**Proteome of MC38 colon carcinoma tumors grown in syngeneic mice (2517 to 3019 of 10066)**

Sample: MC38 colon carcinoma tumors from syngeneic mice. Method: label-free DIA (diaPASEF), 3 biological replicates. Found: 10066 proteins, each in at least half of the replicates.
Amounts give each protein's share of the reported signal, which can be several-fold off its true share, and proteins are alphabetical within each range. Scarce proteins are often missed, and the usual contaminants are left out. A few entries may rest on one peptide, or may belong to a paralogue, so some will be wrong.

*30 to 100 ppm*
Protein AATF (Aatf); Retinal-specific phospholipid-transporting ATPase ABCA4 (Abca4); Mitochondrial potassium channel ATP-binding subunit (Abcb8); ATP-binding cassette sub-family D member 3 (Abcd3); Abl interactor 1 (Abi1); BRISC complex subunit Abraxas 2 (Abraxas2); Acyl-CoA dehydrogenase family member 11 (Acad11); Arf-GAP with coiled-coil, ANK repeat and PH domain-containing protein 2 (Acap2); Acyl-coenzyme A thioesterase 8 (Acot8); Peroxisomal acyl-coenzyme A oxidase 3 (Acox3); Adiponectin (Adipoq).
Adenosine kinase (Adk); 2-aminoethanethiol dioxygenase (Ado); Afadin (Afdn); 1-acyl-sn-glycerol-3-phosphate acyltransferase alpha (Agpat1); 1-acyl-sn-glycerol-3-phosphate acyltransferase epsilon (Agpat5); Protein ELYS (Ahctf1); Aldose reductase-related protein 2 (Akr1b8); Aflatoxin B1 aldehyde reductase member 2 (Akr7a2); Alpha-methylacyl-CoA racemase (Amacr); N-acetylglucosamine-6-phosphate deacetylase (Amdhd2); E3 ubiquitin-protein ligase AMFR (Amfr).
Anaphase-promoting complex subunit 4 (Anapc4); Ankyrin repeat domain-containing protein 17 (Ankrd17); Anillin (Anln); Anoctamin-10 (Ano10); Anthrax toxin receptor 2 (Antxr2); Annexin A8 (Anxa8); AP-1 complex subunit sigma-2 (Ap1s2); AP-3 complex subunit sigma-1 (Ap3s1); Apoptotic protease-activating factor 1 (Apaf1); Apolipoprotein A-IV (Apoa4); RNA helicase aquarius (Aqr).
ADP-ribosylation factor GTPase-activating protein 1 (Arfgap1); Rho guanine nucleotide exchange factor 6 (Arhgef6); E3 ubiquitin-protein ligase ARIH1 (Arih1); ADP-ribosylation factor-like protein 2 (Arl2); Sarcoplasmic/endoplasmic reticulum calcium ATPase regulator ARLN (Arln); Armadillo repeat-containing protein 1 (Armc1); Arylsulfatase B (Arsb); Asporin (Aspn); Ubiquitin-like modifier-activating enzyme ATG7 (Atg7); Copper transport protein ATOX1 (Atox1); Potassium-transporting ATPase alpha chain 2 (Atp12a).
V-type proton ATPase subunit B, kidney isoform (Atp6v1b1); V-type proton ATPase subunit D (Atp6v1d); Lipid droplet-regulating VLDL assembly factor AUP1 (Aup1); BRISC and BRCA1-A complex member 1 (Babam1); Large proline-rich protein BAG6 (Bag6); Branched-chain-amino-acid aminotransferase, mitochondrial (Bcat2); 2-oxoisovalerate dehydrogenase subunit alpha, mitochondrial (Bckdha); Bcl-2-like protein 13 (Bcl2l13); D-beta-hydroxybutyrate dehydrogenase, mitochondrial (Bdh1); BolA-like protein 2 (Bola2); 3'(2'),5'-bisphosphate nucleotidase 1 (Bpnt1).
Transcription factor BTF3 homolog 4 (Btf3l4); Complement C1q subcomponent subunit A (C1qa); Complement C4-B (C4b); Carbonic anhydrase 2 (Ca2); Calcium/calmodulin-dependent protein kinase type II subunit gamma (Camk2g); Calcium/calmodulin-dependent protein kinase type IV (Camk4); Calcium-regulated heat stable protein 1 (Carhsp1); Histone-arginine methyltransferase CARM1 (Carm1); Caspase-6 (Casp6); Carbonyl reductase [NADPH] 1 (Cbr1); Carbonyl reductase [NADPH] 3 (Cbr3).
Chromobox protein homolog 1 (Cbx1); Cell cycle and apoptosis regulator protein 2 (Ccar2); Coiled-coil domain-containing protein 124 (Ccdc124); Coiled-coil domain-containing protein 127 (Ccdc127); Coiled-coil domain-containing protein 167 (Ccdc167); Coiled-coil domain-containing protein 22 (Ccdc22); Mitochondrial potassium channel (Ccdc51); Coiled-coil domain-containing protein 6 (Ccdc6); Coiled-coil domain-containing protein 93 (Ccdc93); CD2 antigen cytoplasmic tail-binding protein 2 (Cd2bp2); Cytidine deaminase (Cda).
Pre-mRNA-processing factor 17 (Cdc40); Cell division cycle 7-related protein kinase (Cdc7); CUGBP Elav-like family member 1 (Celf1); Histone H3-like centromeric protein A (Cenpa); Ceramide synthase 6 (Cers6); Craniofacial development protein 1 (Cfdp1); Chromatin assembly factor 1 subunit B (Chaf1b); Coiled-coil-helix-coiled-coil-helix domain-containing protein 2 (Chchd2); Mitochondrial intermembrane space import and assembly protein 40 (Chchd4); Chromodomain-helicase-DNA-binding protein 4 (Chd4); Charged multivesicular body protein 1a (Chmp1a).
Charged multivesicular body protein 1B2 (Chmp1b2); Cysteine and histidine-rich domain-containing protein 1 (Chordc1); Cap-specific mRNA (nucleoside-2'-O-)-methyltransferase 1 (Cmtr1); CCR4-NOT transcription complex subunit 10 (Cnot10); Cytochrome c oxidase assembly factor 7 (Coa7); COMM domain-containing protein 10 (Commd10); COMM domain-containing protein 2 (Commd2); COMM domain-containing protein 3 (Commd3); COP9 signalosome complex subunit 6 (Cops6); NADPH-dependent 3-demethoxyubiquinone 3-hydroxylase, mitochondrial (Coq7); Ubiquinone biosynthesis protein COQ9, mitochondrial (Coq9).
Copine-2 (Cpne2); Cleavage and polyadenylation specificity factor subunit 1 (Cpsf1); Cleavage and polyadenylation specificity factor subunit 2 (Cpsf2); Cleavage and polyadenylation specificity factor subunit 7 (Cpsf7); Complement component receptor 1-like protein (Cr1l); Cytokine receptor-like factor 3 (Crlf3); Crooked neck-like protein 1 (Crnkl1); Casein kinase I isoform alpha (Csnk1a1); Casein kinase I isoform delta (Csnk1d); Casein kinase II subunit alpha' (Csnk2a2); Cystatin-C (Cst3).
Catenin beta-1 (Ctnnb1); Beta-catenin-like protein 1 (Ctnnbl1); Procathepsin L (Ctsl); Cullin-4A (Cul4a); Cullin-7 (Cul7); CXXC motif containing zinc binding protein (Czib); Drebrin (Dbn1); Dynactin subunit 1 (Dctn1); Protein DDI1 homolog 2 (Ddi2); Probable ATP-dependent RNA helicase DDX41 (Ddx41); ATP-dependent RNA helicase DDX50 (Ddx50).
ATP-dependent RNA helicase DDX54 (Ddx54); DENN domain-containing protein 10 (Dennd10); Dehydrogenase/reductase SDR family member 4 (Dhrs4); ATP-dependent RNA helicase DHX29 (Dhx29); DIS3-like exonuclease 2 (Dis3l2); DnaJ homolog subfamily B member 12 (Dnajb12); DnaJ homolog subfamily B member 6 (Dnajb6); DnaJ homolog subfamily C member 2 (Dnajc2); Dedicator of cytokinesis protein 10 (Dock10); Dedicator of cytokinesis protein 2 (Dock2); 2-(3-amino-3-carboxypropyl)histidine synthase subunit 1 (Dph1).
Protein C-mannosyl-transferase DPY19L1 (Dpy19l1); Protein Dr1 (Dr1); Dr1-associated corepressor (Drap1); Dystrophin-related protein 2 (Drp2); Cytoplasmic dynein 2 intermediate chain 1 (Dync2i1); Probable rRNA-processing protein EBP2 (Ebna1bp2); Delta(3,5)-Delta(2,4)-dienoyl-CoA isomerase, mitochondrial (Ech1); EGF-containing fibulin-like extracellular matrix protein 2 (Efemp2); EF-hand domain-containing protein D1 (Efhd1); Interferon-induced, double-stranded RNA-activated protein kinase (Eif2ak2); Translation initiation factor eIF2B subunit alpha (Eif2b1).
Eukaryotic initiation factor 4A-II (Eif4a2); Zinc phosphodiesterase ELAC protein 2 (Elac2); Engulfment and cell motility protein 2 (Elmo2); Elongator complex protein 2 (Elp2); Embigin (Emb); EGF domain-specific O-linked N-acetylglucosamine transferase (Eogt); Protein 4.1 (Epb41); Ephrin type-A receptor 7 (Epha7); Epidermal growth factor receptor kinase substrate 8-like protein 1 (Eps8l1); Exosome complex component 10 (Exosc10); Exostosin-like 2 (Extl2).
Protein phosphatase EYA3 (Eya3); Protein FAM177A1 (Fam177a1); Protein FAM210A (Fam210a); Protein FAM3C (Fam3c); rRNA-processing protein FCF1 homolog (Fcf1); Low affinity immunoglobulin gamma Fc region receptor III-A (Fcgr4); Fermitin family homolog 2 (Fermt2); FH1/FH2 domain-containing protein 1 (Fhod1); Acyl-coenzyme A diphosphatase FITM2 (Fitm2); Peptidyl-prolyl cis-trans isomerase FKBP8 (Fkbp8); Formin-binding protein 4 (Fnbp4).
Fibronectin type III domain-containing protein 3B (Fndc3b); Forkhead box protein K1 (Foxk1); Ferric-chelate reductase 1 (FRRS1); Gamma-aminobutyric acid receptor-associated protein-like 2 (Gabarapl2); N-acetylgalactosamine-6-sulfatase (Galns); Glutaryl-CoA dehydrogenase, mitochondrial (Gcdh); Glycine cleavage system H protein, mitochondrial (Gcsh); Gem-associated protein 5 (Gemin5); GDP-L-fucose synthase (Gfus); Glycosylated lysosomal membrane protein (Glmp); Cytokine-like nuclear factor N-PAC (Glyr1).
Ganglioside GM2 activator (Gm2a); GMP reductase 2 (Gmpr2); Guanine nucleotide-binding protein-like 3 (Gnl3); Glucosamine 6-phosphate N-acetyltransferase (Gnpnat1); Golgin subfamily A member 7 (Golga7); Protein GOLM2 (Golm2); GPI-anchor transamidase component GPAA1 (Gpaa1); Glypican-1 (Gpc1); Beta-adrenergic receptor kinase 1 (Grk2); G-rich sequence factor 1 (Grsf1); Glycogen synthase kinase-3 beta (Gsk3b).
H-2 class II histocompatibility antigen, E-B beta chain (H2-Eb1); H-2 class I histocompatibility antigen, Q8 alpha chain (H2-Q8); Very-long-chain (3R)-3-hydroxyacyl-CoA dehydratase 2 (Hacd2); Histidine--tRNA ligase, mitochondrial (Hars2); 3-hydroxyisobutyryl-CoA hydrolase, mitochondrial (Hibch); Huntingtin-interacting protein 1 (Hip1); Protein HIRA (Hira); Histidine-rich glycoprotein (Hrg); Hydroxysteroid dehydrogenase-like protein 2 (Hsdl2); 17S U2 SnRNP complex component HTATSF1 (Htatsf1); Intercellular adhesion molecule 1 (Icam1).
Antiviral innate immune response effector IFIT1 (Ifit1); Interferon-induced protein with tetratricopeptide repeats 3 (Ifit3); Interferon-induced transmembrane protein 3 (Ifitm3); Integrin-linked kinase-associated serine/threonine phosphatase 2C (Ilkap); 2-hydroxyacyl-CoA lyase 2 (Ilvbl); Inositol monophosphatase 2 (Impa2); Protein IMPACT (Impact); Innate immunity activator protein (Inava); Integrator complex subunit 14 (Ints14); Importin-11 (Ipo11); Interferon regulatory factor 2-binding protein 2 (Irf2bp2).
Interferon regulatory factor 3 (Irf3); Integrin alpha-6 (Itga6); Integrin alpha-L (Itgal); Intersectin-1 (Itsn1); Lysine-specific histone demethylase 1A (Kdm1a); Uncharacterized protein KIAA2013 (Kiaa2013); Kinesin-like protein KIF1C (Kif1c); Kinesin-like protein KIF3A (Kif3a); Kinesin-like protein KIF3B (Kif3b); Kinesin light chain 1 (Klc1); Histone-lysine N-methyltransferase 2D (Kmt2d).
Serine beta-lactamase-like protein LACTB, mitochondrial (Lactb); Laminin subunit alpha-4 (Lama4); Glutathione S-transferase LANCL1 (Lancl1); Galectin-8 (Lgals8); DNA ligase 1 (Lig1); Protein lin-7 homolog C (Lin7c); Protein LKAAEAR1 (Lkaaear1); Lysosomal cobalamin transport escort protein LMBD1 (Lmbrd1); Leucine-rich repeat-containing protein 40 (Lrrc40); Leucine-rich repeat-containing protein 57 (Lrrc57); Volume-regulated anion channel subunit LRRC8C (Lrrc8c).
Large subunit GTPase 1 homolog (Lsg1); E3 ubiquitin-protein ligase listerin (Ltn1); Acyl-protein thioesterase 2 (Lypla2); Lysozyme C-2 (Lyz2); Leucine zipper transcription factor-like protein 1 (Lztfl1); Dual specificity mitogen-activated protein kinase kinase 4 (Map2k4); Mitogen-activated protein kinase kinase kinase kinase 4 (Map4k4); Mitogen-activated protein kinase 14 (Mapk14); MAP kinase-activated protein kinase 2 (Mapkapk2); E3 ubiquitin-protein ligase MARCHF11 (Marchf11); Malignant T-cell-amplified sequence 1 (Mcts1).
Enoyl-[acyl-carrier-protein] reductase, mitochondrial (Mecr); Mediator of RNA polymerase II transcription subunit 21 (Med21); RNA N(6)-adenosine-methyltransferase METTL16 (Mettl16); Mitofusin-1 (Mfn1); Alpha-1,6-mannosyl-glycoprotein 2-beta-N-acetylglucosaminyltransferase (Mgat2); Calcium uptake protein 1, mitochondrial (Micu1); Mortality factor 4-like protein 2 (Morf4l2); Mitochondrial pyruvate carrier 2 (Mpc2); U3 small nucleolar ribonucleoprotein protein MPP10 (Mphosph10); 3-mercaptopyruvate sulfurtransferase (Mpst); C-type mannose receptor 2 (Mrc2).
Double-strand break repair protein MRE11 (Mre11); Large ribosomal subunit protein bL20m (Mrpl20); Large ribosomal subunit protein uL3m (Mrpl3); Large ribosomal subunit protein mL40 (Mrpl40); Large ribosomal subunit protein mL44 (Mrpl44); Large ribosomal subunit protein mL48 (Mrpl48); Large ribosomal subunit protein mL62 (Mrpl58); Small ribosomal subunit protein uS11m (Mrps11); Small ribosomal subunit protein uS2m (Mrps2); Small ribosomal subunit protein bS21m (Mrps21); Small ribosomal subunit protein uS3m (Mrps24).
Small ribosomal subunit protein bS1m (Mrps28); Small ribosomal subunit protein mS31 (Mrps31); DNA mismatch repair protein Msh2 (Msh2); Methylsterol monooxygenase 1 (Msmo1); Protein misato homolog 1 (Msto1); Metallothionein-1 (Mt1); Metastasis-associated protein MTA1 (Mta1); Mitochondrial carrier homolog 1 (Mtch1); NADH-ubiquinone oxidoreductase chain 4 (Mtnd4); E3 ubiquitin-protein ligase MYCBP2 (Mycbp2); Unconventional myosin-Ib (Myo1b).
Unconventional myosin-If (Myo1f); Unconventional myosin-Ig (Myo1g); N-acetylglucosamine-1-phosphodiester alpha-N-acetylglucosaminidase (Nagpa); Asparaginyl-tRNA synthetase (Nars2); Condensin complex subunit 1 (Ncapd2); Nuclear cap-binding protein subunit 2 (Ncbp2); SH2/SH3 adapter protein Nck1 (Nck1); NADH dehydrogenase [ubiquinone] 1 alpha subcomplex subunit 5 (Ndufa5); NADH dehydrogenase [ubiquinone] 1 alpha subcomplex assembly factor 4 (Ndufaf4); Protein arginine methyltransferase NDUFAF7, mitochondrial (Ndufaf7); NADH dehydrogenase [ubiquinone] iron-sulfur protein 6, mitochondrial (Ndufs6).
Negative elongation factor B (Nelfb); Neudesin (Nenf); Neuropilin and tolloid-like protein 1 (Neto1); Nuclear factor 1 X-type (Nfix); Nipped-B-like protein (Nipbl); Protein NipSnap homolog 1 (Nipsnap1); Nucleoside diphosphate kinase, mitochondrial (Nme4); Glycylpeptide N-tetradecanoyltransferase 2 (Nmt2); Nitric oxide-associated protein 1 (Noa1); Nucleolar complex protein 4 homolog (Noc4l); Nucleotide-binding oligomerization domain-containing protein 2 (Nod2).
Ribosyldihydronicotinamide dehydrogenase [quinone] (Nqo2); Nuclear receptor-binding protein (Nrbp1); Nurim (Nrm); 28S rRNA (cytosine-C(5))-methyltransferase (Nsun5); Cytosolic purine 5'-nucleotidase (Nt5c2); Cytosolic Fe-S cluster assembly factor NUBP2 (Nubp2); Nuclear pore complex protein Nup50 (Nup50); Nucleoporin p58/p45 (Nup58); 2'-5'-oligoadenylate synthase-like protein 2 (Oasl2); Oxysterol-binding protein-related protein 11 (Osbpl11); Mitochondrial inner membrane protein OXA1L (Oxa1l).
Ig kappa chain V-II region 26-10 (P01631); Ig heavy chain V region AC38 205.12 (P06330); RNA polymerase II-associated factor 1 homolog (Paf1); Polyadenylate-binding protein-interacting protein 1 (Paip1); Serine/threonine-protein kinase PAK 1 (Pak1); Paladin (Pald1); Mitochondrial import inner membrane translocase subunit TIM16 (Pam16); Bifunctional 3'-phosphoadenosine 5'-phosphosulfate synthase 1 (Papss1); Prenylcysteine oxidase 1-like (Pcyox1l); 28 kDa heat- and acid-stable phosphoprotein (Pdap1); Programmed cell death protein 2 (Pdcd2).
2',5'-phosphodiesterase 12 (Pde12); High affinity cGMP-specific 3',5'-cyclic phosphodiesterase 9A (Pde9a); [Pyruvate dehydrogenase (acetyl-transferring)] kinase isozyme 1, mitochondrial (Pdk1); Pyridoxal kinase (Pdxk); Peflin (Pef1); Peroxisomal membrane protein 11B (Pex11b); Phosphoribosylformylglycinamidine synthase (Pfas); GPI inositol-deacylase (Pgap1); CDP-diacylglycerol--glycerol-3-phosphate 3-phosphatidyltransferase, mitochondrial (Pgs1); PHD finger protein 6 (Phf6); 14 kDa phosphohistidine phosphatase (Phpt1).
GPI-anchor transamidase component PIGT (Pigt); Glucosaminyl-phosphatidylinositol-acyltransferase PIGW (Pigw); Peptidyl-prolyl cis-trans isomerase NIMA-interacting 1 (Pin1); Type 1 phosphatidylinositol 4,5-bisphosphate 4-phosphatase (Pip4p1); Serine/threonine-protein kinase N1 (Pkn1); Plasminogen (Plg); Perilipin-2 (Plin2); Phospholipid phosphatase 3 (Plpp3); Pleiotropic regulator 1 (Plrg1); GDP-fucose protein O-fucosyltransferase 1 (Pofut1); Protein O-glucosyltransferase 1 (Poglut1).
Protein O-glucosyltransferase 3 (Poglut3); Retrovirus-related Pol polyprotein (Pol); DNA polymerase alpha subunit B (Pola2); DNA-directed RNA polymerases I, II, and III subunit RPABC1 (Polr2e); Peptidyl-prolyl cis-trans isomerase E (Ppie); Peptidyl-prolyl cis-trans isomerase-like 4 (Ppil4); Serine/threonine-protein phosphatase 2A 56 kDa regulatory subunit epsilon isoform (Ppp2r5e); Peptidylprolyl isomerase domain and WD repeat-containing protein 1 (Ppwd1); Bone marrow proteoglycan (Prg2); Interferon-inducible double-stranded RNA-dependent protein kinase activator A (Prkra); U4/U6 small nuclear ribonucleoprotein Prp31 (Prpf31).
Proteasome assembly chaperone 1 (Psmg1); Paraspeckle component 1 (Pspc1); Prostaglandin E synthase 2 (Ptges2); Prostaglandin G/H synthase 1 (Ptgs1); Tyrosine-protein phosphatase non-receptor type 11 (Ptpn11); Tyrosine-protein phosphatase non-receptor type 23 (Ptpn23); Receptor-type tyrosine-protein phosphatase delta (Ptprd); Pumilio homolog 2 (Pum2); Pyrroline-5-carboxylate reductase 3 (Pycr3); Ester hydrolase C11orf54 homolog (Q91V76); Glutaminyl-peptide cyclotransferase-like protein (Qpctl).
Ras-related protein Rab-12 (Rab12); Rab3 GTPase-activating protein catalytic subunit (Rab3gap1); Prenylated Rab acceptor protein 1 (Rabac1); DNA repair protein RAD50 (Rad50); Ran-binding protein 3 (Ranbp3); Retinoblastoma-binding protein 5 (Rbbp5); RNA-binding protein 12 (Rbm12); RNA-binding protein 15 (Rbm15); Splicing factor 45 (Rbm17); RNA-binding protein 26 (Rbm26); RNA-binding protein 34 (Rbm34).
RNA-binding motif, single-stranded-interacting protein 2 (Rbms2); Recombining binding protein suppressor of hairless (Rbpj); Transcription factor p65 (Rela); Replication factor C subunit 3 (Rfc3); Mitochondrial Rho GTPase 1 (Rhot1); Mitochondrial Rho GTPase 2 (Rhot2); Homeobox protein Rhox5 (Rhox5); Receptor-interacting serine/threonine-protein kinase 1 (Ripk1); Regulator of microtubule dynamics protein 3 (Rmdn3); E3 ubiquitin ligase Rnf121 (Rnf121); RNA-binding protein Ro60 (RO60).
Ribosomal protein S6 kinase beta-2 (Rps6kb2); RUN and FYVE domain-containing protein 1 (Rufy1); Protein scribble homolog (Scrib); Secernin-1 (Scrn1); N-terminal kinase-like protein (Scyl1); SCY1-like protein 2 (Scyl2); Selenoprotein N (Selenon); Septin-8 (Septin8); Serine incorporator 1 (Serinc1); Serine incorporator 3 (Serinc3); Alpha-1-antitrypsin 1-3 (Serpina1c).
Serpin B11 (Serpinb11); SH3 domain-binding protein 1 (Sh3bp1); Paired amphipathic helix protein Sin3a (Sin3a); Neutral amino acid transporter B(0) (Slc1a5); Mitochondrial dicarboxylate carrier (Slc25a10); Long-chain fatty acid transport protein 4 (Slc27a4); Large neutral amino acids transporter small subunit 4 (Slc43a2); Sodium- and chloride-dependent glycine transporter 1 (Slc6a9); Schlafen family member 8 (Slfn8); Mothers against decapentaplegic homolog 1 (Smad1); Stromal membrane-associated protein 2 (Smap2).
SWI/SNF-related matrix-associated actin-dependent regulator of chromatin subfamily A member 2 (Smarca2); SWI/SNF-related matrix-associated actin-dependent regulator of chromatin subfamily B member 1 (Smarcb1); SWI/SNF-related matrix-associated actin-dependent regulator of chromatin subfamily D member 2 (Smarcd2); SWI/SNF-related matrix-associated actin-dependent regulator of chromatin subfamily E member 1 (Smarce1); SNARE-associated protein Snapin (Snapin); Sorting nexin-17 (Snx17); Sorting nexin-4 (Snx4); Nuclear autoantigen Sp-100 (Sp100); Kunitz-type protease inhibitor 2 (Spint2); S1 RNA-binding domain-containing protein 1 (Srbd1); Proto-oncogene tyrosine-protein kinase Src (Src).
Signal recognition particle 14 kDa protein (Srp14); SRSF protein kinase 2 (Srpk2); Signal transducer and activator of transcription 2 (Stat2); Signal transducer and activator of transcription 5B (Stat5b); Signal transducer and transcription activator 6 (Stat6); Double-stranded RNA-binding protein Staufen homolog 1 (Stau1); Serine/threonine-protein kinase 4 (Stk4); Striatin-interacting protein 1 (Strip1); Striatin-3 (Strn3); Syntaxin-4 (Stx4); Syntaxin-5 (Stx5).
Inactive C-alpha-formylglycine-generating enzyme 2 (Sumf2); Small ubiquitin-related modifier 1 (Sumo1); Sulfite oxidase, mitochondrial (Suox); DNA repair protein SWI5 homolog (Swi5); Symplekin (Sympk); Phosphatidate cytidylyltransferase, mitochondrial (Tamm41); Tax1-binding protein 3 (Tax1bp3); TBC1 domain family member 15 (Tbc1d15); Testis-expressed protein 10 (Tex10); Testis-expressed protein 264 homolog (Tex264); THO complex subunit 7 homolog (Thoc7).
tRNA (guanine(6)-N(2))-methyltransferase THUMP3 (Thumpd3); Thymocyte nuclear protein 1 (Thyn1); Mitochondrial import inner membrane translocase subunit Tim22 (Timm22); TIP41-like protein (Tiprl); Triokinase/FMN cyclase (Tkfc); Transketolase-like protein 1 (Tktl1); Toll-like receptor 13 (Tlr13); Transmembrane emp24 domain-containing protein 4 (Tmed4); Transmembrane protein 205 (Tmem205); Transmembrane protein 41B (Tmem41b); Mechanosensitive cation channel TMEM63B (Tmem63b).
Thioredoxin-related transmembrane protein 4 (Tmx4); Transportin-2 (Tnpo2); Toll-interacting protein (Tollip); Mitochondrial import receptor subunit TOM5 homolog (Tomm5); Tumor necrosis factor receptor type 1-associated DEATH domain protein (Tradd); Trafficking protein particle complex subunit 3 (Trappc3); Trafficking protein particle complex subunit 4 (Trappc4); Triple functional domain protein (Trio); tRNA (guanine(26)-N(2))-dimethyltransferase (Trmt1); tRNA (uracil-5-)-methyltransferase homolog A (Trmt2a); Tumor susceptibility gene 101 protein (Tsg101).
Tetraspanin-31 (Tspan31); Tubulin gamma-1 chain (Tubg1); Alpha-taxilin (Txlna); Ubiquitin-conjugating enzyme E2 C (Ube2c); Ubiquitin-conjugating enzyme E2 D1 (Ube2d1); Ubiquitin-protein ligase E3C (Ube3c); Ubiquitin conjugation factor E4 B (Ube4b); Ubiquitin-like protein 4A (Ubl4a); Ubiquitin carboxyl-terminal hydrolase isozyme L3 (Uchl3); E3 ubiquitin-protein ligase UHRF1 (Uhrf1); Protein unc-119 homolog B (Unc119b).
Uroporphyrinogen decarboxylase (Urod); Ubiquitin carboxyl-terminal hydrolase 10 (Usp10); UDP-glucuronic acid decarboxylase 1 (Uxs1); Vasodilator-stimulated phosphoprotein (Vasp); Vascular cell adhesion protein 1 (Vcam1); Vacuolar protein sorting-associated protein 26B (Vps26b); Vacuolar protein sorting-associated protein 28 homolog (Vps28); Vacuolar protein sorting-associated protein 33A (Vps33a); VPS35 endosomal protein-sorting factor-like (Vps35l); Vitronectin (Vtn); von Willebrand factor A domain-containing protein 8 (Vwa8).
WASH complex subunit 4 (Washc4); WW domain-binding protein 11 (Wbp11); WD repeat and HMG-box DNA-binding protein 1 (Wdhd1); WD repeat-containing protein 11 (Wdr11); WD repeat-containing protein 18 (Wdr18); WD repeat domain phosphoinositide-interacting protein 3 (Wdr45b); tRNA (34-2'-O)-methyltransferase regulator WDR6 (Wdr6); Methylosome protein WDR77 (Wdr77); Exportin-7 (Xpo7); Protein YIPF3 (Yipf3); Protein YIPF4 (Yipf4).
Synaptobrevin homolog YKT6 (Ykt6); Zinc finger CCCH domain-containing protein 11A (Zc3h11a); Zinc finger C3HC-type protein 1 (Zc3hc1); Zinc finger CCHC domain-containing protein 8 (Zcchc8); Palmitoyltransferase ZDHHC13 (Zdhhc13); Zinc finger protein-like 1 (Zfpl1); Zinc finger RNA-binding protein (Zfr); Zinc finger protein 706 (Znf706).